== Ile-Met ==

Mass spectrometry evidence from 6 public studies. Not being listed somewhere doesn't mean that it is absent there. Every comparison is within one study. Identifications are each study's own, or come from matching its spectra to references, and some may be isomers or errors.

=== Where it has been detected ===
- cultured cells (Fusobacterium nucleatum)	1 study
- jejunum lumen (Homo sapiens)	1 study
- feces (Homo sapiens)	1 study
- cecal contents (Mus musculus)	1 study
- cecal contents (Mus musculus with Eggerthella lenta)	1 study
- large intestine contents (Mus musculus)	1 study
- large intestine contents (Mus musculus with Eggerthella lenta)	1 study
- small intestine contents (Mus musculus)	1 study
- small intestine contents (Mus musculus with Eggerthella lenta)	1 study
- cultured cells (Veillonella parvula)	1 study
- small intestine lumen (microbial community with Homo sapiens)	1 study
- stool (microbial community with Homo sapiens)	1 study
- feces (microbial community with Homo sapiens)	1 study

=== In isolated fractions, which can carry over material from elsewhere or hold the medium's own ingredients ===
- cultured cells, culture medium (Veillonella parvula)	1 study

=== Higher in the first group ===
- age 24 months vs birth, in feces of infants and young children: 5.4× (n=40)

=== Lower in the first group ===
- 48 h vs 6 h of growth in CHG-R medium, in anaerobic liquid cultures of Eggerthella lenta (cells and medium): 2× (n=3)
- 48 h vs 6 h of growth in Gifu-R medium, in anaerobic liquid cultures of Eggerthella lenta (cells and medium): 2× (n=3)
- 48 h vs 6 h of growth in CHG medium, in anaerobic liquid cultures of Fusobacterium nucleatum (cells and medium): 1.6× (n=3)
- 48 h vs 6 h of growth in Mega medium, in anaerobic liquid cultures of Fusobacterium nucleatum (cells and medium): 2.2× (n=3)